## Haloferax volcanii catalase-peroxidase (katG)

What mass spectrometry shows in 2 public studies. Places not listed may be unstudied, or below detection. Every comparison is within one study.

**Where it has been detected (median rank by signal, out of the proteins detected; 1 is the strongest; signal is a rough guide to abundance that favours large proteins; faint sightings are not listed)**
- cultured cells	rank 110 of 2200 (1 study)

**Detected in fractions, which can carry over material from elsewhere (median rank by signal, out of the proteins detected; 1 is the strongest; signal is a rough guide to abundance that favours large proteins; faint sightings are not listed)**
- cultured cells, soluble fraction	rank 190 of 2200 (1 study)
- cultured cells, membranes	rank 300 of 2200 (1 study)